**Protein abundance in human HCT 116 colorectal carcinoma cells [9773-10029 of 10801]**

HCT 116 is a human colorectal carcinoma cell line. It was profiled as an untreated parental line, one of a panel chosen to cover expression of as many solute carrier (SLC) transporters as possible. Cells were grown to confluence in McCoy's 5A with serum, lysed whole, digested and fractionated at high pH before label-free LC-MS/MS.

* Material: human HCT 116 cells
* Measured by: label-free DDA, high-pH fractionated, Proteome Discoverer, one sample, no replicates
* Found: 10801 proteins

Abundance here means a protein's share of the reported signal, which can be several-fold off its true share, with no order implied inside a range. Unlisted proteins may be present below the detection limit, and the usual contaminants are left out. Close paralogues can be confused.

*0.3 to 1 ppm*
* ACBD4 – Acyl-CoA-binding domain-containing protein 4 [Q8NC06]
* ACP3 – Prostatic acid phosphatase [P15309]
* ADAM22 – Disintegrin and metalloproteinase domain-containing protein 22 [Q9P0K1]
* AKIP1 – A-kinase-interacting protein 1 [Q9NQ31]
* ASB13 – Ankyrin repeat and SOCS box protein 13 [Q8WXK3]
* ASB8 – Ankyrin repeat and SOCS box protein 8 [Q9H765]
* ASPHD1 – Aspartate beta-hydroxylase domain-containing protein 1 [Q5U4P2]
* ATP2B2 – Plasma membrane calcium-transporting ATPase 2 [Q01814]
* C2orf68 – UPF0561 protein C2orf68 [Q2NKX9]
* CARD8 – Caspase recruitment domain-containing protein 8 [Q9Y2G2]
* DLX6 – Homeobox protein DLX-6 [P56179]
* E2F5 – Transcription factor E2F5 [Q15329]
* GAS8 – Dynein regulatory complex subunit 4 [O95995]
* IL17RB – Interleukin-17 receptor B [Q9NRM6]
* INTS6L – Integrator complex subunit 6-like [Q5JSJ4]
* JRK – Jerky protein homolog [O75564]
* LANCL3 – LanC-like protein 3 [Q6ZV70]
* LIPC – Hepatic triacylglycerol lipase [P11150]
* LRRCC1 – Leucine-rich repeat and coiled-coil domain-containing protein 1 [Q9C099]
* NABP2 – SOSS complex subunit B1 [Q9BQ15]
* NAT8L – N-acetylaspartate synthetase [Q8N9F0]
* NDN – Necdin [Q99608]
* OTUD1 – OTU domain-containing protein 1 [Q5VV17]
* PCDHB14 – Protocadherin beta-14 [Q9Y5E9]
* PCDHGB5 – Protocadherin gamma-B5 [Q9Y5G0]
* PDIK1L – Serine/threonine-protein kinase PDIK1L [Q8N165]
* SAYSD1 – SAYSvFN domain-containing protein 1 [Q9NPB0]
* SH3TC2 – SH3 domain and tetratricopeptide repeat-containing protein 2 [Q8TF17]
* SLAMF7 – SLAM family member 7 [Q9NQ25]
* SSX1 – Protein SSX1 [Q16384]
* TCTN2 – Tectonic-2 [Q96GX1]
* TEN1 – CST complex subunit TEN1 [Q86WV5]
* THSD4 – Thrombospondin type-1 domain-containing protein 4 [Q6ZMP0]
* TMTC4 – Protein O-mannosyl-transferase TMTC4 [Q5T4D3]
* ZFX – Zinc finger X-chromosomal protein [P17010]
* ZKSCAN3 – Zinc finger protein with KRAB and SCAN domains 3 [Q9BRR0]
* ZNF182 – Zinc finger protein 182 [P17025]
* ZNF260 – Zinc finger protein 260 [Q3ZCT1]
* ZNF550 – Zinc finger protein 550 [Q7Z398]
* ZNF93 – Zinc finger protein 93 [P35789]

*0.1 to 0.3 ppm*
* ACOT2 – Acyl-coenzyme A thioesterase 2, mitochondrial [P49753]
* ADGRG2 – Adhesion G-protein coupled receptor G2 [Q8IZP9]
* ALDOB – Fructose-bisphosphate aldolase B [P05062]
* ANGPTL2 – Angiopoietin-related protein 2 [Q9UKU9]
* ANKLE1 – Ankyrin repeat and LEM domain-containing protein 1 [Q8NAG6]
* ANKRD30B – Ankyrin repeat domain-containing protein 30B [Q9BXX2]
* ARHGEF19 – Rho guanine nucleotide exchange factor 19 [Q8IW93]
* ARNT2 – Aryl hydrocarbon receptor nuclear translocator 2 [Q9HBZ2]
* ARRDC2 – Arrestin domain-containing protein 2 [Q8TBH0]
* ARSJ – Arylsulfatase J [Q5FYB0]
* ASXL3 – Putative Polycomb group protein ASXL3 [Q9C0F0]
* B4GALT2 – Beta-1,4-galactosyltransferase 2 [O60909]
* BACH2 – Transcription regulator protein BACH2 [Q9BYV9]
* BBS10 – BBSome complex assembly protein BBS10 [Q8TAM1]
* BHMT – Betaine--homocysteine S-methyltransferase 1 [Q93088]
* BMP4 – Bone morphogenetic protein 4 [P12644]
* C1orf226 – Uncharacterized protein C1orf226 [A1L170]
* C1QL1 – C1q-related factor [O75973]
* C2orf88 – Small membrane A-kinase anchor protein [Q9BSF0]
* CASTOR2 – Cytosolic arginine sensor for mTORC1 subunit 2 [A6NHX0]
* CBX7 – Chromobox protein homolog 7 [O95931]
* CCDC141 – Coiled-coil domain-containing protein 141 [Q6ZP82]
* CCDC34 – Coiled-coil domain-containing protein 34 [Q96HJ3]
* CCDC57 – Coiled-coil domain-containing protein 57 [Q2TAC2]
* CDC14A – Dual specificity protein phosphatase CDC14A [Q9UNH5]
* CDKN2A – Tumor suppressor ARF [Q8N726]
* CECR2 – Chromatin remodeling regulator CECR2 [Q9BXF3]
* CFB – Complement factor B [P00751]
* CFTR – Cystic fibrosis transmembrane conductance regulator [P13569]
* CHIC1 – Cysteine-rich hydrophobic domain-containing protein 1 [Q5VXU3]
* CNTNAP3 – Contactin-associated protein-like 3 [Q9BZ76]
* COCH – Cochlin [O43405]
* COL4A1 – Collagen alpha-1(IV) chain [P02462]
* CPEB2 – Cytoplasmic polyadenylation element-binding protein 2 [Q7Z5Q1]
* CRB3 – Protein crumbs homolog 3 [Q9BUF7]
* CXCL6 – C-X-C motif chemokine 6 [P80162]
* CYP4Z1 – Cytochrome P450 4Z1 [Q86W10]
* DAGLA – Diacylglycerol lipase-alpha [Q9Y4D2]
* DET1 – DET1 homolog [Q7L5Y6]
* DGKE – Diacylglycerol kinase epsilon [P52429]
* DLG2 – Disks large homolog 2 [Q15700]
* DMAC1 – Distal membrane-arm assembly complex protein 1 [Q96GE9]
* DMBT1 – Scavenger receptor cysteine-rich domain-containing protein DMBT1 [Q9UGM3]
* DNAJC18 – DnaJ homolog subfamily C member 18 [Q9H819]
* DNER – Delta and Notch-like epidermal growth factor-related receptor [Q8NFT8]
* DSG3 – Desmoglein-3 [P32926]
* DUSP6 – Dual specificity protein phosphatase 6 [Q16828]
* DYRK1B – Dual specificity tyrosine-phosphorylation-regulated kinase 1B [Q9Y463]
* EDIL3 – EGF-like repeat and discoidin I-like domain-containing protein 3 [O43854]
* EFNA5 – Ephrin-A5 [P52803]
* ELL2 – RNA polymerase II elongation factor ELL2 [O00472]
* EPB41L4A – Band 4.1-like protein 4A [Q9HCS5]
* ERVK-19 – Endogenous retrovirus group K member 19 Env polyprotein [O71037]
* ETFBKMT – Electron transfer flavoprotein beta subunit lysine methyltransferase [Q8IXQ9]
* ETNK2 – Ethanolamine kinase 2 [Q9NVF9]
* FAM174A – Membrane protein FAM174A [Q8TBP5]
* FAM200C – Protein FAM200C [Q8IZ13]
* FBXO33 – F-box only protein 33 [Q7Z6M2]
* FGFRL1 – Fibroblast growth factor receptor-like 1 [Q8N441]
* FHAD1 – Forkhead-associated domain-containing protein 1 [B1AJZ9]
* FHOD3 – FH1/FH2 domain-containing protein 3 [Q2V2M9]
* FLI1 – Friend leukemia integration 1 transcription factor [Q01543]
* FMO4 – Dimethylaniline monooxygenase [N-oxide-forming] 4 [P31512]
* FOLR1 – Folate receptor alpha [P15328]
* FOXF2 – Forkhead box protein F2 [Q12947]
* FOXI1 – Forkhead box protein I1 [Q12951]
* FOXN2 – Forkhead box protein N2 [P32314]
* FUT10 – GDP-fucose protein O-fucosyltransferase 3 [Q6P4F1]
* FZD1 – Frizzled-1 [Q9UP38]
* GEM – GTP-binding protein GEM [P55040]
* GFI1 – Zinc finger protein Gfi-1 [Q99684]
* GLB1L – Beta-galactosidase-1-like protein [Q6UWU2]
* GPR137B – Integral membrane protein GPR137B [O60478]
* GSTA4 – Glutathione S-transferase A4 [O15217]
* HAVCR1 – Hepatitis A virus cellular receptor 1 [Q96D42]
* HELQ – Helicase POLQ-like [Q8TDG4]
* HHIP – Hedgehog-interacting protein [Q96QV1]
* HLA-DMB – HLA class II histocompatibility antigen, DM beta chain [P28068]
* HOXB6 – Homeobox protein Hox-B6 [P17509]
* HOXC4 – Homeobox protein Hox-C4 [P09017]
* HOXC9 – Homeobox protein Hox-C9 [P31274]
* HOXD13 – Homeobox protein Hox-D13 [P35453]
* HUNK – Hormonally up-regulated neu tumor-associated kinase [P57058]
* HYKK – Hydroxylysine kinase [A2RU49]
* IER5L – Immediate early response gene 5-like protein [Q5T953]
* IFFO2 – Intermediate filament family orphan 2 [Q5TF58]
* IL13RA2 – Interleukin-13 receptor subunit alpha-2 [Q14627]
* IRAK2 – Interleukin-1 receptor-associated kinase-like 2 [O43187]
* IRX2 – Iroquois-class homeodomain protein IRX-2 [Q9BZI1]
* IYD – Iodotyrosine deiodinase 1 [Q6PHW0]
* JPH2 – Junctophilin-2 [Q9BR39]
* KIAA1549L – UPF0606 protein KIAA1549L [Q6ZVL6]
* KLK1 – Kallikrein-1 [P06870]
* KLRG2 – Killer cell lectin-like receptor subfamily G member 2 [A4D1S0]
* LEPROTL1 – Leptin receptor overlapping transcript-like 1 [O95214]
* LIAT1 – Protein LIAT1 [Q6ZQX7]
* LINS1 – Protein Lines homolog 1 [Q8NG48]
* LIPH – Lipase member H [Q8WWY8]
* LNX1 – E3 ubiquitin-protein ligase LNX [Q8TBB1]
* LRP11 – Low-density lipoprotein receptor-related protein 11 [Q86VZ4]
* LRRC34 – Leucine-rich repeat-containing protein 34 [Q8IZ02]
* LSAMP – Limbic system-associated membrane protein [Q13449]
* MAN1C1 – Mannosyl-oligosaccharide 1,2-alpha-mannosidase IC [Q9NR34]
* MAP3K12 – Mitogen-activated protein kinase kinase kinase 12 [Q12852]
* MCOLN2 – Mucolipin-2 [Q8IZK6]
* MFSD9 – Major facilitator superfamily domain-containing protein 9 [Q8NBP5]
* MIA – Melanoma-derived growth regulatory protein [Q16674]
* MIEF2 – Mitochondrial dynamics protein MID49 [Q96C03]
* MMP24OS – Protein MMP24OS [A0A0U1RRL7]
* MOSPD3 – Motile sperm domain-containing protein 3 [O75425]
* MRAS – Ras-related protein M-Ras [O14807]
* MYPOP – Myb-related transcription factor, partner of profilin [Q86VE0]
* MYT1 – Myelin transcription factor 1 [Q01538]
* NDST2 – Bifunctional heparan sulfate N-deacetylase/N-sulfotransferase 2 [P52849]
* NEFH – Neurofilament heavy polypeptide [P12036]
* NICN1 – Nicolin-1 [Q9BSH3]
* NLGN1 – Neuroligin-1 [Q8N2Q7]
* NLK – Serine/threonine-protein kinase NLK [Q9UBE8]
* NR1D1 – Nuclear receptor subfamily 1 group D member 1 [P20393]
* NR1D2 – Nuclear receptor subfamily 1 group D member 2 [Q14995]
* OAF – Out at first protein homolog [Q86UD1]
* ONECUT2 – One cut domain family member 2 [O95948]
* PARP8 – Protein mono-ADP-ribosyltransferase PARP8 [Q8N3A8]
* PARPBP – PCNA-interacting partner [Q9NWS1]
* PBX3 – Pre-B-cell leukemia transcription factor 3 [P40426]
* PCNX1 – Pecanex-like protein 1 [Q96RV3]
* PCSK6 – Proprotein convertase subtilisin/kexin type 6 [P29122]
* PCSK7 – Proprotein convertase subtilisin/kexin type 7 [Q16549]
* PELI2 – E3 ubiquitin-protein ligase pellino homolog 2 [Q9HAT8]
* PHETA1 – Sesquipedalian-1 [Q8N4B1]
* PID1 – PTB-containing, cubilin and LRP1-interacting protein [Q7Z2X4]
* PIDD1 – p53-induced death domain-containing protein 1 [Q9HB75]
* PIF1 – ATP-dependent DNA helicase PIF1 [Q9H611]
* PITPNM2 – Membrane-associated phosphatidylinositol transfer protein 2 [Q9BZ72]
* PITPNM3 – Membrane-associated phosphatidylinositol transfer protein 3 [Q9BZ71]
* PLP1 – Myelin proteolipid protein [P60201]
* PPM1K – Protein phosphatase Mn(2+)-dependent 1K [Q8N3J5]
* PRDM6 – Putative histone-lysine N-methyltransferase PRDM6 [Q9NQX0]
* PRKG2 – cGMP-dependent protein kinase 2 [Q13237]
* PRSS23 – Serine protease 23 [O95084]
* PTPN21 – Tyrosine-protein phosphatase non-receptor type 21 [Q16825]
* PXDC1 – PX domain-containing protein 1 [Q5TGL8]
* RAPGEF5 – Rap guanine nucleotide exchange factor 5 [Q92565]
* RASGRF2 – Ras-specific guanine nucleotide-releasing factor 2 [O14827]
* RBBP8NL – RBBP8 N-terminal-like protein [Q8NC74]
* RBP2 – Retinol-binding protein 2 [P50120]
* RFXANK – DNA-binding protein RFXANK [O14593]
* RGMB – Repulsive guidance molecule B [Q6NW40]
* RHOBTB1 – Rho-related BTB domain-containing protein 1 [O94844]
* RMND5B – E3 ubiquitin-protein transferase RMND5B [Q96G75]
* RNF144B – E3 ubiquitin-protein ligase RNF144B [Q7Z419]
* ROBO3 – Roundabout homolog 3 [Q96MS0]
* RXYLT1 – Ribitol-5-phosphate xylosyltransferase 1 [Q9Y2B1]
* SAGE1 – Sarcoma antigen 1 [Q9NXZ1]
* SAMD13 – Sterile alpha motif domain-containing protein 13 [Q5VXD3]
* SEMA3A – Semaphorin-3A [Q14563]
* SETD4 – SET domain-containing protein 4 [Q9NVD3]
* SFT2D1 – Vesicle transport protein SFT2A [Q8WV19]
* SHANK3 – SH3 and multiple ankyrin repeat domains protein 3 [Q9BYB0]
* SLC12A8 – Solute carrier family 12 member 8 [A0AV02]
* SLC16A9 – Monocarboxylate transporter 9 [Q7RTY1]
* SLC22A3 – Solute carrier family 22 member 3 [O75751]
* SLC35A5 – UDP-sugar transporter protein SLC35A5 [Q9BS91]
* SLC35G2 – Solute carrier family 35 member G2 [Q8TBE7]
* SLC43A2 – Large neutral amino acids transporter small subunit 4 [Q8N370]
* SLC6A14 – Sodium- and chloride-dependent neutral and basic amino acid transporter B(0+) [Q9UN76]
* SOX12 – Transcription factor SOX-12 [O15370]
* SOX4 – Transcription factor SOX-4 [Q06945]
* SPATC1L – Speriolin-like protein [Q9H0A9]
* SPON2 – Spondin-2 [Q9BUD6]
* STOX1 – Storkhead-box protein 1 [Q6ZVD7]
* STOX2 – Storkhead-box protein 2 [Q9P2F5]
* SULT1E1 – Sulfotransferase 1E1 [P49888]
* SUSD6 – Sushi domain-containing protein 6 [Q92537]
* SYNGR3 – Synaptogyrin-3 [O43761]
* SYT12 – Synaptotagmin-12 [Q8IV01]
* TCAIM – T-cell activation inhibitor, mitochondrial [Q8N3R3]
* TCF4 – Transcription factor 4 [P15884]
* TENM2 – Teneurin-2 [Q9NT68]
* TFCP2L1 – Transcription factor CP2-like protein 1 [Q9NZI6]
* TFPI2 – Tissue factor pathway inhibitor 2 [P48307]
* THAP10 – THAP domain-containing protein 10 [Q9P2Z0]
* TLR1 – Toll-like receptor 1 [Q15399]
* TMC7 – Transmembrane channel-like protein 7 [Q7Z402]
* TMEM198 – Transmembrane protein 198 [Q66K66]
* TNFRSF11A – Tumor necrosis factor receptor superfamily member 11A [Q9Y6Q6]
* TNFRSF11B – Tumor necrosis factor receptor superfamily member 11B [O00300]
* TRABD2A – Metalloprotease TIKI1 [Q86V40]
* TRANK1 – TPR and ankyrin repeat-containing protein 1 [O15050]
* TRIM39 – E3 ubiquitin-protein ligase TRIM39 [Q9HCM9]
* TTC39B – Tetratricopeptide repeat protein 39B [Q5VTQ0]
* TTLL7 – Tubulin polyglutamylase TTLL7 [Q6ZT98]
* TYRP1 – 5,6-dihydroxyindole-2-carboxylic acid oxidase [P17643]
* UBALD2 – UBA-like domain-containing protein 2 [Q8IYN6]
* USP21 – Ubiquitin carboxyl-terminal hydrolase 21 [Q9UK80]
* USP35 – Ubiquitin carboxyl-terminal hydrolase 35 [Q9P2H5]
* WNT7B – Protein Wnt-7b [P56706]
* XK – Endoplasmic reticulum membrane adapter protein XK [P51811]
* XKR8 – XK-related protein 8 [Q9H6D3]
* ZBTB16 – Zinc finger and BTB domain-containing protein 16 [Q05516]
* ZBTB34 – Zinc finger and BTB domain-containing protein 34 [Q8NCN2]
* ZBTB4 – Zinc finger and BTB domain-containing protein 4 [Q9P1Z0]
* ZMAT5 – Zinc finger matrin-type protein 5 [Q9UDW3]
* ZNF101 – Zinc finger protein 101 [Q8IZC7]
* ZNF273 – Zinc finger protein 273 [Q14593]
* ZNF354C – Zinc finger protein 354C [Q86Y25]
* ZNF440 – Zinc finger protein 440 [Q8IYI8]
* ZNF441 – Zinc finger protein 441 [Q8N8Z8]
* ZNF446 – Zinc finger protein 446 [Q9NWS9]
* ZNF543 – Zinc finger protein 543 [Q08ER8]
* ZNF587 – Zinc finger protein 587 [Q96SQ5]
* ZNF713 – Zinc finger protein 713 [Q8N859]
* ZNF750 – Zinc finger protein 750 [Q32MQ0]
* ZNF764 – Zinc finger protein 764 [Q96H86]
* ZNF792 – Zinc finger protein 792 [Q3KQV3]
* ZNF878 – Zinc finger protein 878 [C9JN71]
* ZSWIM7 – Zinc finger SWIM domain-containing protein 7 [Q19AV6]